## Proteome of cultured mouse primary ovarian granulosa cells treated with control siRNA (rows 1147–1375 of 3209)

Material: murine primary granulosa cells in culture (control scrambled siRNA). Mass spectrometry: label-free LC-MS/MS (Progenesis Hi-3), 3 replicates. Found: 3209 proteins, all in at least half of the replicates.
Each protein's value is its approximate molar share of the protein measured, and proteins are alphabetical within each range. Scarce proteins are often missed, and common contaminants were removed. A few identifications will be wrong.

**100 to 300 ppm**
gene_name	accession	name
Abat	P61922	4-aminobutyrate aminotransferase, mitochondrial
Abcb7	Q61102	Iron-sulfur clusters transporter ABCB7, mitochondrial
Abi1	Q8CBW3	Abl interactor 1
Acads	Q07417	Short-chain specific acyl-CoA dehydrogenase, mitochondrial
Acat1	Q8QZT1	Acetyl-CoA acetyltransferase, mitochondrial
Acot1	O55137	Acyl-coenzyme A thioesterase 1
Acot10	Q32MW3	Acyl-coenzyme A thioesterase 10, mitochondrial
Acsbg1	Q99PU5	Long-chain-fatty-acid--CoA ligase ACSBG1
Acsl4	Q9QUJ7	Long-chain-fatty-acid--CoA ligase 4
Actr3b	Q641P0	Actin-related protein 3B
Ada	P03958	Adenosine deaminase
Adprh	P54923	ADP-ribosylhydrolase ARH1
Adrm1	Q9JKV1	Proteasomal ubiquitin receptor ADRM1
Ak3	Q9WTP7	GTP:AMP phosphotransferase AK3, mitochondrial
Akt1s1	Q9D1F4	Proline-rich AKT1 substrate 1
Alg5	Q9DB25	Dolichyl-phosphate beta-glucosyltransferase
Alyref	O08583	THO complex subunit 4
Ap1g1	P22892	AP-1 complex subunit gamma-1
Apmap	Q9D7N9	Adipocyte plasma membrane-associated protein
Asns	Q61024	Asparagine synthetase [glutamine-hydrolyzing]
Atp6v1h	Q8BVE3	V-type proton ATPase subunit H
Bag2	Q91YN9	BAG family molecular chaperone regulator 2
Bag3	Q9JLV1	BAG family molecular chaperone regulator 3
Basp1	Q91XV3	Brain acid soluble protein 1
Bsg	P18572	Basigin
Btf3l4	Q9CQH7	Transcription factor BTF3 homolog 4
Bub3	Q9WVA3	Mitotic checkpoint protein BUB3
Cbx1	P83917	Chromobox protein homolog 1
Chchd3	Q9CRB9	MICOS complex subunit Mic19
Chmp4b	Q9D8B3	Charged multivesicular body protein 4b
Cip2a	Q8BWY9	Protein CIP2A
Clptm1	Q8VBZ3	Putative lipid scramblase CLPTM1
Colgalt1	Q8K297	Procollagen galactosyltransferase 1
Cops3	O88543	COP9 signalosome complex subunit 3
Cops4	O88544	COP9 signalosome complex subunit 4
Coro7	Q9D2V7	Coronin-7
Cotl1	Q9CQI6	Coactosin-like protein
Cpne1	Q8C166	Copine-1
Cpne3	Q8BT60	Copine-3
Cpsf7	Q8BTV2	Cleavage and polyadenylation specificity factor subunit 7
Crk	Q64010	Adapter molecule crk
Crot	Q9DC50	Peroxisomal carnitine O-octanoyltransferase
Ctcf	Q61164	Transcriptional repressor CTCF
Ctr9	Q62018	RNA polymerase-associated protein CTR9 homolog
Cyrib	Q921M7	CYFIP-related Rac1 interactor B
Dbnl	Q62418	Drebrin-like protein
Dbt	P53395	Lipoamide acyltransferase component of branched-chain alpha-keto acid dehydrogenase complex, mitochondrial
Dctn1	O08788	Dynactin subunit 1
Ddx19a	Q61655	ATP-dependent RNA helicase DDX19A
Dhcr7	O88455	7-dehydrocholesterol reductase
Dnajc11	Q5U458	DnaJ homolog subfamily C member 11
Eci1	P42125	Enoyl-CoA delta isomerase 1, mitochondrial
Eif2b1	Q99LC8	Translation initiation factor eIF2B subunit alpha
Eif3j1	Q3UGC7	Eukaryotic translation initiation factor 3 subunit J-A
Elavl1	P70372	ELAV-like protein 1
Emc7	Q9EP72	Endoplasmic reticulum membrane protein complex subunit 7
Ergic1	Q9DC16	Endoplasmic reticulum-Golgi intermediate compartment protein 1
Ermp1	Q3UVK0	Endoplasmic reticulum metallopeptidase 1
Fkbp11	Q9D1M7	Peptidyl-prolyl cis-trans isomerase FKBP11
Fkbp9	Q9Z247	Peptidyl-prolyl cis-trans isomerase FKBP9
Fn1	P11276	Fibronectin
Ftl1	P29391	Ferritin light chain 1
Gaa	P70699	Lysosomal alpha-glucosidase
Gcsh	Q91WK5	Glycine cleavage system H protein, mitochondrial
Gfus	P23591	GDP-L-fucose synthase
Gnai3	Q9DC51	Guanine nucleotide-binding protein G(i) subunit alpha-3
Gorasp2	Q99JX3	Golgi reassembly-stacking protein 2
Gtf3c4	Q8BMQ2	General transcription factor 3C polypeptide 4
Gusb	P12265	Beta-glucuronidase
H1-0	P10922	Histone H1.0
Hdac1	O09106	Histone deacetylase 1
Hdhd2	Q3UGR5	Haloacid dehalogenase-like hydrolase domain-containing protein 2
Hk2	O08528	Hexokinase-2
Hmgb3	O54879	High mobility group protein B3
Hnrnpdl	Q9Z130	Heterogeneous nuclear ribonucleoprotein D-like
Hsd11b2	P51661	11-beta-hydroxysteroid dehydrogenase type 2
Ilk	O55222	Scaffold protein ILK
Impdh2	P24547	Inosine-5'-monophosphate dehydrogenase 2
Irgm1	Q60766	Immunity-related GTPase family M protein 1
Itga2	Q62469	Integrin alpha-2
Itpa	Q9D892	Inosine triphosphate pyrophosphatase
Klc1	O88447	Kinesin light chain 1
Kpna1	Q60960	Importin subunit alpha-5
Lrrc47	Q505F5	Leucine-rich repeat-containing protein 47
Lsm4	Q9QXA5	U6 snRNA-associated Sm-like protein LSm4
Magohb	Q9CQL1	Protein mago nashi homolog 2
Maoa	Q64133	Amine oxidase [flavin-containing] A
Map1lc3a	Q91VR7	Microtubule-associated protein 1 light chain 3 alpha
Mcm2	P97310	DNA replication licensing factor MCM2
Mcm3	P25206	DNA replication licensing factor MCM3
Mcm4	P49717	DNA replication licensing factor MCM4
Mcmbp	Q8R3C0	Mini-chromosome maintenance complex-binding protein
Mdp1	Q9D967	Magnesium-dependent phosphatase 1
Mecr	Q9DCS3	Enoyl-[acyl-carrier-protein] reductase, mitochondrial
Micos13	Q8R404	MICOS complex subunit MIC13
Mmut	P16332	Methylmalonyl-CoA mutase, mitochondrial
Mob4	Q6PEB6	MOB-like protein phocein
Mri1	Q9CQT1	Methylthioribose-1-phosphate isomerase
Mthfd1	Q922D8	C-1-tetrahydrofolate synthase, cytoplasmic
Mthfd1l	Q3V3R1	Monofunctional C1-tetrahydrofolate synthase, mitochondrial
Mycbp	Q9EQS3	c-Myc-binding protein
Myg1	Q9JK81	MYG1 exonuclease
Naa15	Q80UM3	N-alpha-acetyltransferase 15, NatA auxiliary subunit
Naxd	Q9CZ42	ATP-dependent (S)-NAD(P)H-hydrate dehydratase
Ncstn	P57716	Nicastrin
Ndufb3	Q9CQZ6	NADH dehydrogenase [ubiquinone] 1 beta subcomplex subunit 3
Ndufs2	Q91WD5	NADH dehydrogenase [ubiquinone] iron-sulfur protein 2, mitochondrial
Ndufs3	Q9DCT2	NADH dehydrogenase [ubiquinone] iron-sulfur protein 3, mitochondrial
Ndufv1	Q91YT0	NADH dehydrogenase [ubiquinone] flavoprotein 1, mitochondrial
Nenf	Q9CQ45	Neudesin
Niban2	Q8R1F1	Protein Niban 2
Nop2	Q922K7	28S rRNA (cytosine-C(5))-methyltransferase
Nop58	Q6DFW4	Nucleolar protein 58
Npc2	Q9Z0J0	NPC intracellular cholesterol transporter 2
Npepl1	Q6NSR8	Probable aminopeptidase NPEPL1
Nploc4	P60670	Nuclear protein localization protein 4 homolog
Nsun2	Q1HFZ0	RNA cytosine C(5)-methyltransferase NSUN2
Nxn	P97346	Nucleoredoxin
Osgep	Q8BWU5	tRNA N6-adenosine threonylcarbamoyltransferase
Pdcd6	P12815	Programmed cell death protein 6
Pdia5	Q921X9	Protein disulfide-isomerase A5
Pex14	Q9R0A0	Peroxisomal membrane protein PEX14
Pfdn6	Q03958	Prefoldin subunit 6
Plcd1	Q8R3B1	1-phosphatidylinositol 4,5-bisphosphate phosphodiesterase delta-1
Pls1	Q3V0K9	Plastin-1
Ppih	Q9D868	Peptidyl-prolyl cis-trans isomerase H
Ppp2r5c	Q60996	Serine/threonine-protein phosphatase 2A 56 kDa regulatory subunit gamma isoform
Prrc1	Q3UPH1	Protein PRRC1
Psmd9	Q9CR00	26S proteasome non-ATPase regulatory subunit 9
Psme3	P61290	Proteasome activator complex subunit 3
Ptgis	O35074	Prostacyclin synthase
Ptgr2	Q8VDQ1	Prostaglandin reductase 2
Ptpa	P58389	Serine/threonine-protein phosphatase 2A activator
Purb	O35295	Transcriptional regulator protein Pur-beta
Rab31	Q921E2	Ras-related protein Rab-31
Rab5a	Q9CQD1	Ras-related protein Rab-5A
Ranbp2	Q9ERU9	E3 SUMO-protein ligase RanBP2
Rbm39	Q8VH51	RNA-binding protein 39
Rer1	Q9CQU3	Protein RER1
Rhot1	Q8BG51	Mitochondrial Rho GTPase 1
Rras2	P62071	Ras-related protein R-Ras2
Rtn3	Q9ES97	Reticulon-3
Sbds	P70122	Ribosome maturation protein SBDS
Sec23ip	Q6NZC7	SEC23-interacting protein
Sec63	Q8VHE0	Translocation protein SEC63 homolog
Selenof	Q9ERR7	Selenoprotein F
Serpinb1a	Q9D154	Leukocyte elastase inhibitor A
Serpine2	Q07235	Glia-derived nexin
Sf3a1	Q8K4Z5	Splicing factor 3A subunit 1
Sf3a2	Q62203	Splicing factor 3A subunit 2
Slc7a1	Q09143	High affinity cationic amino acid transporter 1
Snx2	Q9CWK8	Sorting nexin-2
Srprb	P47758	Signal recognition particle receptor subunit beta
Srsf5	O35326	Serine/arginine-rich splicing factor 5
Srsf6	Q3TWW8	Serine/arginine-rich splicing factor 6
Srxn1	Q9D975	Sulfiredoxin-1
Stard5	Q9EPQ7	StAR-related lipid transfer protein 5
Stat3/Patj	P42227	Signal transducer and activator of transcription 3
Stat5b	P42232	Signal transducer and activator of transcription 5B
Sucla2	Q9Z2I9	Succinate--CoA ligase [ADP-forming] subunit beta, mitochondrial
Sulf2	Q8CFG0	Extracellular sulfatase Sulf-2
Tars1	Q9D0R2	Threonine--tRNA ligase 1, cytoplasmic
Tbc1d17	Q8BYH7	TBC1 domain family member 17
Tfrc	Q62351	Transferrin receptor protein 1
Thop1	Q8C1A5	Thimet oligopeptidase
Tial1	P70318	Nucleolysin TIAR
Timm13	P62075	Mitochondrial import inner membrane translocase subunit Tim13
Timm44	O35857	Mitochondrial import inner membrane translocase subunit TIM44
Timm50	Q9D880	Mitochondrial import inner membrane translocase subunit TIM50
Timm8b	P62077	Mitochondrial import inner membrane translocase subunit Tim8 B
Tmx3	Q8BXZ1	Protein disulfide-isomerase TMX3
Tnks1bp1	P58871	182 kDa tankyrase-1-binding protein
Tnpo1	Q8BFY9	Transportin-1
Tomm70	Q9CZW5	Mitochondrial import receptor subunit TOM70
Tsn	Q62348	Translin
Ttll12	Q3UDE2	Tubulin--tyrosine ligase-like protein 12
Ube2h	P62257	Ubiquitin-conjugating enzyme E2 H
Ubl4a	P21126	Ubiquitin-like protein 4A
Uchl1	Q9R0P9	Ubiquitin carboxyl-terminal hydrolase isozyme L1
Ufm1	P61961	Ubiquitin-fold modifier 1
Uqcr10	Q8R1I1	Cytochrome b-c1 complex subunit 9
Uqcrq	Q9CQ69	Cytochrome b-c1 complex subunit 8
Usp24	B1AY13	Ubiquitin carboxyl-terminal hydrolase 24
Vac14	Q80WQ2	Protein VAC14 homolog
Vamp3	P63024	Vesicle-associated membrane protein 3
Vps29	Q9QZ88	Vacuolar protein sorting-associated protein 29

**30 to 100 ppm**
gene	protein_id	name
Abcf2	Q99LE6	ATP-binding cassette sub-family F member 2
Atp6v1e1	P50518	V-type proton ATPase subunit E 1
Cdk1	P11440	Cyclin-dependent kinase 1
Cops9	Q3U898	COP9 signalosome complex subunit 9
Cyb5r1	Q9DB73	NADH-cytochrome b5 reductase 1
Ddx18	Q8K363	ATP-dependent RNA helicase DDX18
Derl1	Q99J56	Derlin-1
Dync1i2	O88487	Cytoplasmic dynein 1 intermediate chain 2
Ehd1	Q9WVK4	EH domain-containing protein 1
Ehd4	Q9EQP2	EH domain-containing protein 4
Eif1ax	Q8BMJ3	Eukaryotic translation initiation factor 1A, X-chromosomal
F11r	O88792	Junctional adhesion molecule A
Gnaq	P21279	Guanine nucleotide-binding protein G(q) subunit alpha
H2-K1	P03991	H-2 class I histocompatibility antigen, K-W28 alpha chain
Hmox2	O70252	Heme oxygenase 2
Huwe1/Ttc23l	Q7TMY8	E3 ubiquitin-protein ligase HUWE1
Inf2	Q0GNC1	Inverted formin-2
Ldlr	P35951	Low-density lipoprotein receptor
Luc7l2	Q7TNC4	Putative RNA-binding protein Luc7-like 2
Map1a	Q9QYR6	Microtubule-associated protein 1A
Naa16	Q9DBB4	N-alpha-acetyltransferase 16, NatA auxiliary subunit
Nae1	Q8VBW6	NEDD8-activating enzyme E1 regulatory subunit
Ndufb10	Q9DCS9	NADH dehydrogenase [ubiquinone] 1 beta subcomplex subunit 10
Papola	Q61183	Poly(A) polymerase alpha
Pfkl	P12382	ATP-dependent 6-phosphofructokinase, liver type
Pfkm	P47857	ATP-dependent 6-phosphofructokinase, muscle type
Pla2g15	Q8VEB4	Lysosomal phospholipase A and acyltransferase
Prpf19	Q99KP6	Pre-mRNA-processing factor 19
Pygb	Q8CI94	Glycogen phosphorylase, brain form
Rab21	P35282	Ras-related protein Rab-21
Rad23a	P54726	UV excision repair protein RAD23 homolog A
Sh3bgrl3	Q91VW3	SH3 domain-binding glutamic acid-rich-like protein 3
Snrpa	Q62189	U1 small nuclear ribonucleoprotein A
Sparc	P07214	SPARC
Spr	Q64105	Sepiapterin reductase
Srp68	Q8BMA6	Signal recognition particle subunit SRP68
Srrm2	Q8BTI8	Serine/arginine repetitive matrix protein 2
Stat5a	P42230	Signal transducer and activator of transcription 5A
Strip1	Q8C079	Striatin-interacting protein 1
Tmed5	Q9CXE7	Transmembrane emp24 domain-containing protein 5
Top1	Q04750	DNA topoisomerase 1
Upf1	Q9EPU0	Regulator of nonsense transcripts 1
Zmym3	Q9JLM4	Zinc finger MYM-type protein 3